## NAD(P)-binding domain-containing protein (PA0741), Pseudomonas aeruginosa [Q9I5I8]

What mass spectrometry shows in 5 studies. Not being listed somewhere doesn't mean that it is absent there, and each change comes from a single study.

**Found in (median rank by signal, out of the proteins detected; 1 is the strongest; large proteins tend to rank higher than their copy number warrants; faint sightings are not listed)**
cultured cells [no. 1600 of 3800 (5 studies, 810 to 2200)]

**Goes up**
oxaborole-resistant mutant 5 vs wild type, in Pseudomonas aeruginosa cultured in LB medium to early stationary phase: 2x (n=4)
oxaborole-resistant mutant 7 vs wild type, in Pseudomonas aeruginosa cultured in LB medium to early stationary phase: 2.1x (n=4)
oxaborole-resistant mutant 11 vs wild type, in Pseudomonas aeruginosa cultured in LB medium to early stationary phase: 1.9x (n=4)